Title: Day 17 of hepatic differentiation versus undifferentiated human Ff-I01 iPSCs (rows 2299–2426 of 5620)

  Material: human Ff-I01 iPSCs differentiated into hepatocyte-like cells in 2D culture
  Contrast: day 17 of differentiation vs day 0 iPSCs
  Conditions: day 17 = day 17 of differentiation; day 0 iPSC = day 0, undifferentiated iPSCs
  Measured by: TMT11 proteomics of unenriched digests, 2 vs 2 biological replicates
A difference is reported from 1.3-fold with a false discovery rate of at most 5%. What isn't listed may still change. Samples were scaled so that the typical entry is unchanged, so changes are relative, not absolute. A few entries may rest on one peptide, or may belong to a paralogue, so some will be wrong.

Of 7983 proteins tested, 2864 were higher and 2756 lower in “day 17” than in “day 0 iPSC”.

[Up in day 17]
{"gene_name": "ATP11A", "accession": "E9PEJ6", "description": "Phospholipid-transporting ATPase", "factor": "5.1x"}
{"gene_name": "KXD1", "accession": "M0QY77", "description": "KxDL motif-containing protein 1", "factor": "5.1x"}
{"gene_name": "PRADC1", "accession": "Q9BSG0", "description": "Protease-associated domain-containing protein 1", "factor": "5.1x"}
{"gene_name": "GPR107", "accession": "G5E994", "description": "Protein GPR107", "factor": "5.1x"}
{"gene_name": "LAMB2", "accession": "P55268", "description": "Laminin subunit beta-2", "factor": "5.1x"}
{"gene_name": "CLCN5", "accession": "P51795", "description": "H(+)/Cl(-) exchange transporter 5", "factor": "5.1x"}
{"gene_name": "HNF1B", "accession": "H0YL84", "description": "Hepatocyte nuclear factor 1-beta", "factor": "5.1x"}
{"gene_name": "DSG2", "accession": "Q14126", "description": "Desmoglein-2", "factor": "5.1x"}
{"gene_name": "NAXD", "accession": "Q8IW45", "description": "ATP-dependent (S)-NAD(P)H-hydrate dehydratase", "factor": "5.1x"}
{"gene_name": "ACOT4", "accession": "Q8N9L9", "description": "Peroxisomal succinyl-coenzyme A thioesterase", "factor": "5.1x"}
{"gene_name": "GOSR1", "accession": "E9PCW1", "description": "Golgi SNAP receptor complex member 1", "factor": "5.1x"}
{"gene_name": "SLC25A28", "accession": "Q96A46", "description": "Mitoferrin-2", "factor": "5.1x"}
{"gene_name": "DZIP3", "accession": "Q86Y13", "description": "E3 ubiquitin-protein ligase DZIP3", "factor": "5.1x"}
{"gene_name": "POC1B-GALNT4", "accession": "F8VUJ3", "description": "Polypeptide N-acetylgalactosaminyltransferase", "factor": "5.1x"}
{"gene_name": "FADS2", "accession": "O95864", "description": "Acyl-CoA 6-desaturase", "factor": "5.1x"}
{"gene_name": "PRDM2", "accession": "Q13029", "description": "PR domain zinc finger protein 2", "factor": "5x"}
{"gene_name": "PDIA6", "accession": "Q15084", "description": "Protein disulfide-isomerase A6", "factor": "5x"}
{"gene_name": "MTCH1", "accession": "Q9NZJ7", "description": "Mitochondrial carrier homolog 1", "factor": "5x"}
{"gene_name": "SUOX", "accession": "P51687", "description": "Sulfite oxidase, mitochondrial", "factor": "5x"}
{"gene_name": "AGL", "accession": "P35573", "description": "Glycogen debranching enzyme", "factor": "5x"}
{"gene_name": "ERLIN1", "accession": "O75477", "description": "Erlin-1", "factor": "5x"}
{"gene_name": "HSD17B4", "accession": "P51659", "description": "Peroxisomal multifunctional enzyme type 2", "factor": "5x"}
{"gene_name": "ALG2", "accession": "Q9H553", "description": "Alpha-1,3/1,6-mannosyltransferase ALG2", "factor": "5x"}
{"gene_name": "SPCS2", "accession": "Q15005", "description": "Signal peptidase complex subunit 2", "factor": "5x"}
{"gene_name": "EFCAB14", "accession": "O75071", "description": "EF-hand calcium-binding domain-containing protein 14", "factor": "5x"}
{"gene_name": "HIP1R", "accession": "O75146", "description": "Huntingtin-interacting protein 1-related protein", "factor": "5x"}
{"gene_name": "XIRP2", "accession": "A4UGR9", "description": "Xin actin-binding repeat-containing protein 2", "factor": "5x"}
{"gene_name": "RAB10", "accession": "P61026", "description": "Ras-related protein Rab-10", "factor": "5x"}
{"gene_name": "DNAJB11", "accession": "F5GXK8", "description": "", "factor": "5x"}
{"gene_name": "LETM1", "accession": "O95202", "description": "Mitochondrial proton/calcium exchanger protein", "factor": "5x"}
{"gene_name": "EFNA5", "accession": "P52803", "description": "Ephrin-A5", "factor": "5x"}
{"gene_name": "MICOS13", "accession": "Q5XKP0", "description": "MICOS complex subunit MIC13", "factor": "5x"}
{"gene_name": "RABAC1", "accession": "M0R3D4", "description": "Prenylated Rab acceptor protein 1", "factor": "5x"}
{"gene_name": "MPST", "accession": "P25325", "description": "3-mercaptopyruvate sulfurtransferase", "factor": "5x"}
{"gene_name": "DGLUCY", "accession": "Q7Z3D6", "description": "D-glutamate cyclase, mitochondrial", "factor": "5x"}
{"gene_name": "MTHFS", "accession": "P49914", "description": "5-formyltetrahydrofolate cyclo-ligase", "factor": "5x"}
{"gene_name": "NCLN", "accession": "Q969V3", "description": "BOS complex subunit NCLN", "factor": "5x"}
{"gene_name": "RNASET2", "accession": "D6RHI9", "description": "Ribonuclease T2", "factor": "5x"}
{"gene_name": "PHLDB3", "accession": "Q6NSJ2", "description": "Pleckstrin homology-like domain family B member 3", "factor": "4.9x"}
{"gene_name": "C2CD2", "accession": "Q9Y426", "description": "C2 domain-containing protein 2", "factor": "4.9x"}
{"gene_name": "KIF4A", "accession": "O95239", "description": "Chromosome-associated kinesin KIF4A", "factor": "4.9x"}
{"gene_name": "ITPR2", "accession": "Q14571", "description": "Inositol 1,4,5-trisphosphate-gated calcium channel ITPR2", "factor": "4.9x"}
{"gene_name": "TMEM181", "accession": "Q9P2C4", "description": "Transmembrane protein 181", "factor": "4.9x"}
{"gene_name": "GCHFR", "accession": "P30047", "description": "GTP cyclohydrolase 1 feedback regulatory protein", "factor": "4.9x"}
{"gene_name": "HDLBP", "accession": "Q00341", "description": "Vigilin", "factor": "4.9x"}
{"gene_name": "DNAJB11", "accession": "Q9UBS4", "description": "DnaJ homolog subfamily B member 11", "factor": "4.9x"}
{"gene_name": "TYMP", "accession": "C9JGI3", "description": "Thymidine phosphorylase", "factor": "4.9x"}
{"gene_name": "GORASP2", "accession": "Q9H8Y8", "description": "Golgi reassembly-stacking protein 2", "factor": "4.9x"}
{"gene_name": "REEP3", "accession": "Q6NUK4", "description": "Receptor expression-enhancing protein 3", "factor": "4.9x"}
{"gene_name": "FAM3C", "accession": "Q92520", "description": "Protein FAM3C", "factor": "4.9x"}
{"gene_name": "ITGB1", "accession": "P05556", "description": "Integrin beta-1", "factor": "4.9x"}
{"gene_name": "ERBIN", "accession": "Q96RT1", "description": "Erbin", "factor": "4.9x"}
{"gene_name": "ERLIN2", "accession": "O94905", "description": "Erlin-2", "factor": "4.9x"}
{"gene_name": "CLIC6", "accession": "Q96NY7", "description": "Chloride intracellular channel protein 6", "factor": "4.9x"}
{"gene_name": "LLGL2", "accession": "J3QRV5", "description": "Lethal(2) giant larvae protein homolog 2", "factor": "4.9x"}
{"gene_name": "PIGG", "accession": "E7EM50", "description": "GPI ethanolamine phosphate transferase 2", "factor": "4.9x"}
{"gene_name": "PDF", "accession": "Q9HBH1", "description": "Peptide deformylase, mitochondrial", "factor": "4.9x"}
{"gene_name": "FBXO6", "accession": "J3KQ72", "description": "F-box only protein 6", "factor": "4.9x"}
{"gene_name": "STT3B", "accession": "Q8TCJ2", "description": "Dolichyl-diphosphooligosaccharide--protein glycosyltransferase subunit STT3B", "factor": "4.9x"}
{"gene_name": "SEC11A", "accession": "H0YNG3", "description": "Signal peptidase complex catalytic subunit SEC11", "factor": "4.9x"}
{"gene_name": "ATP13A2", "accession": "Q9NQ11", "description": "Polyamine-transporting ATPase 13A2", "factor": "4.9x"}
{"gene_name": "ERLEC1", "accession": "Q96DZ1", "description": "Endoplasmic reticulum lectin 1", "factor": "4.8x"}
{"gene_name": "VAPA", "accession": "Q9P0L0", "description": "Vesicle-associated membrane protein-associated protein A", "factor": "4.8x"}
{"gene_name": "GALNT12", "accession": "Q8IXK2", "description": "Polypeptide N-acetylgalactosaminyltransferase 12", "factor": "4.8x"}

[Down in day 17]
{"gene_name": "PRMT7", "protein_id": "Q9NVM4", "protein": "Protein arginine N-methyltransferase 7", "factor": "3.7x"}
{"gene_name": "GNL1", "protein_id": "P36915", "protein": "Guanine nucleotide-binding protein-like 1", "factor": "3.7x"}
{"gene_name": "RCHY1", "protein_id": "Q96PM5", "protein": "RING finger and CHY zinc finger domain-containing protein 1", "factor": "3.7x"}
{"gene_name": "TCEA2", "protein_id": "Q15560", "protein": "Transcription elongation factor A protein 2", "factor": "3.7x"}
{"gene_name": "C12orf43", "protein_id": "E7ENF1", "protein": "Protein CUSTOS", "factor": "3.7x"}
{"gene_name": "CUL4A", "protein_id": "Q13619", "protein": "Cullin-4A", "factor": "3.7x"}
{"gene_name": "PINX1", "protein_id": "Q96BK5", "protein": "PIN2/TERF1-interacting telomerase inhibitor 1", "factor": "3.7x"}
{"gene_name": "PJA2", "protein_id": "O43164", "protein": "E3 ubiquitin-protein ligase Praja-2", "factor": "3.7x"}
{"gene_name": "TRIM2", "protein_id": "Q9C040", "protein": "Tripartite motif-containing protein 2", "factor": "3.7x"}
{"gene_name": "ADH5", "protein_id": "P11766", "protein": "Alcohol dehydrogenase class-3", "factor": "3.7x"}
{"gene_name": "PDAP1", "protein_id": "Q13442", "protein": "28 kDa heat- and acid-stable phosphoprotein", "factor": "3.7x"}
{"gene_name": "SMN1", "protein_id": "E7EQZ4", "protein": "Survival motor neuron protein", "factor": "3.7x"}
{"gene_name": "KEAP1", "protein_id": "Q14145", "protein": "Kelch-like ECH-associated protein 1", "factor": "3.7x"}
{"gene_name": "ACAP2", "protein_id": "Q15057", "protein": "Arf-GAP with coiled-coil, ANK repeat and PH domain-containing protein 2", "factor": "3.7x"}
{"gene_name": "ZNF8", "protein_id": "P17098", "protein": "Zinc finger protein 8", "factor": "3.7x"}
{"gene_name": "RPIA", "protein_id": "P49247", "protein": "Ribose-5-phosphate isomerase", "factor": "3.7x"}
{"gene_name": "PAN2", "protein_id": "Q504Q3", "protein": "PAN2-PAN3 deadenylation complex catalytic subunit PAN2", "factor": "3.7x"}
{"gene_name": "RPS17", "protein_id": "P08708", "protein": "Small ribosomal subunit protein eS17", "factor": "3.7x"}
{"gene_name": "HMCES", "protein_id": "Q96FZ2", "protein": "Abasic site processing protein HMCES", "factor": "3.7x"}
{"gene_name": "COPS7B", "protein_id": "J3KQ34", "protein": "COP9 signalosome complex subunit 7b", "factor": "3.7x"}
{"gene_name": "FBXL18", "protein_id": "Q96ME1", "protein": "F-box/LRR-repeat protein 18", "factor": "3.7x"}
{"gene_name": "TMA7", "protein_id": "Q9Y2S6", "protein": "Translation machinery-associated protein 7", "factor": "3.7x"}
{"gene_name": "FARSA", "protein_id": "Q9Y285", "protein": "Phenylalanine--tRNA ligase alpha subunit", "factor": "3.7x"}
{"gene_name": "NLE1", "protein_id": "Q9NVX2", "protein": "Notchless protein homolog 1", "factor": "3.7x"}
{"gene_name": "TRMT6", "protein_id": "Q9UJA5", "protein": "tRNA (adenine(58)-N(1))-methyltransferase non-catalytic subunit TRM6", "factor": "3.7x"}
{"gene_name": "SH3BP1", "protein_id": "Q9Y3L3", "protein": "SH3 domain-binding protein 1", "factor": "3.7x"}
{"gene_name": "PPME1", "protein_id": "Q9Y570", "protein": "Protein phosphatase methylesterase 1", "factor": "3.7x"}
{"gene_name": "IARS1", "protein_id": "P41252", "protein": "Isoleucine--tRNA ligase, cytoplasmic", "factor": "3.7x"}
{"gene_name": "PPIL3", "protein_id": "H7BZ14", "protein": "Peptidyl-prolyl cis-trans isomerase", "factor": "3.7x"}
{"gene_name": "MZT1", "protein_id": "Q08AG7", "protein": "Mitotic-spindle organizing protein 1", "factor": "3.7x"}
{"gene_name": "PKMYT1", "protein_id": "Q99640", "protein": "Membrane-associated tyrosine- and threonine-specific cdc2-inhibitory kinase", "factor": "3.7x"}
{"gene_name": "CA14", "protein_id": "Q9ULX7", "protein": "Carbonic anhydrase 14", "factor": "3.7x"}
{"gene_name": "RBX1", "protein_id": "P62877", "protein": "E3 ubiquitin-protein ligase RBX1", "factor": "3.6x"}
{"gene_name": "AK1", "protein_id": "Q5T9B7", "protein": "Adenylate kinase isoenzyme 1", "factor": "3.6x"}
{"gene_name": "PRKAA2", "protein_id": "P54646", "protein": "5'-AMP-activated protein kinase catalytic subunit alpha-2", "factor": "3.6x"}
{"gene_name": "ULK3", "protein_id": "Q6PHR2", "protein": "Serine/threonine-protein kinase ULK3", "factor": "3.6x"}
{"gene_name": "KLHL42", "protein_id": "F5H523", "protein": "Kelch-like protein 42", "factor": "3.6x"}
{"gene_name": "ABRACL", "protein_id": "Q9P1F3", "protein": "Costars family protein ABRACL", "factor": "3.6x"}
{"gene_name": "IRF2BPL", "protein_id": "Q9H1B7", "protein": "Probable E3 ubiquitin-protein ligase IRF2BPL", "factor": "3.6x"}
{"gene_name": "PPP4C", "protein_id": "P60510", "protein": "Serine/threonine-protein phosphatase 4 catalytic subunit", "factor": "3.6x"}
{"gene_name": "CTTNBP2", "protein_id": "Q8WZ74", "protein": "Cortactin-binding protein 2", "factor": "3.6x"}
{"gene_name": "TPI1", "protein_id": "P60174", "protein": "Triosephosphate isomerase", "factor": "3.6x"}
{"gene_name": "IFT70A", "protein_id": "Q86WT1", "protein": "Intraflagellar transport protein 70A", "factor": "3.6x"}
{"gene_name": "PPM1D", "protein_id": "O15297", "protein": "Protein phosphatase 1D", "factor": "3.6x"}
{"gene_name": "ZC2HC1A", "protein_id": "Q96GY0", "protein": "Zinc finger C2HC domain-containing protein 1A", "factor": "3.6x"}
{"gene_name": "DDX20", "protein_id": "Q9UHI6", "protein": "Probable ATP-dependent RNA helicase DDX20", "factor": "3.6x"}
{"gene_name": "TPMT", "protein_id": "P51580", "protein": "Thiopurine S-methyltransferase", "factor": "3.6x"}
{"gene_name": "BUD23", "protein_id": "O43709", "protein": "18S rRNA (guanine-N(7))-methyltransferase", "factor": "3.6x"}
{"gene_name": "USP9X", "protein_id": "Q93008", "protein": "Ubiquitin carboxyl-terminal hydrolase 9X", "factor": "3.6x"}
{"gene_name": "GNPDA2", "protein_id": "Q8TDQ7", "protein": "Glucosamine-6-phosphate deaminase 2", "factor": "3.6x"}
{"gene_name": "GSTM2", "protein_id": "E9PHN6", "protein": "Glutathione S-transferase Mu 2", "factor": "3.6x"}
{"gene_name": "NECTIN1", "protein_id": "Q15223", "protein": "Nectin-1", "factor": "3.6x"}
{"gene_name": "DAXX", "protein_id": "Q9UER7", "protein": "Death domain-associated protein 6", "factor": "3.6x"}
{"gene_name": "DNAJC2", "protein_id": "Q99543", "protein": "DnaJ homolog subfamily C member 2", "factor": "3.6x"}
{"gene_name": "HDHD2", "protein_id": "Q9H0R4", "protein": "Haloacid dehalogenase-like hydrolase domain-containing protein 2", "factor": "3.6x"}
{"gene_name": "MYSM1", "protein_id": "Q5VVJ2", "protein": "Deubiquitinase MYSM1", "factor": "3.6x"}
{"gene_name": "RNGTT", "protein_id": "O60942", "protein": "mRNA-capping enzyme", "factor": "3.6x"}
{"gene_name": "CTU1", "protein_id": "Q7Z7A3", "protein": "Cytoplasmic tRNA 2-thiolation protein 1", "factor": "3.6x"}
{"gene_name": "FEN1", "protein_id": "P39748", "protein": "Flap endonuclease 1", "factor": "3.6x"}
{"gene_name": "PCBP2", "protein_id": "Q15366", "protein": "Poly(rC)-binding protein 2", "factor": "3.6x"}
{"gene_name": "ELP1", "protein_id": "O95163", "protein": "Elongator complex protein 1", "factor": "3.6x"}
{"gene_name": "PAIP2", "protein_id": "Q9BPZ3", "protein": "Polyadenylate-binding protein-interacting protein 2", "factor": "3.6x"}
{"gene_name": "UBE2L3", "protein_id": "P68036", "protein": "Ubiquitin-conjugating enzyme E2 L3", "factor": "3.6x"}
{"gene_name": "APIP", "protein_id": "J3KN82", "protein": "Methylthioribulose-1-phosphate dehydratase", "factor": "3.6x"}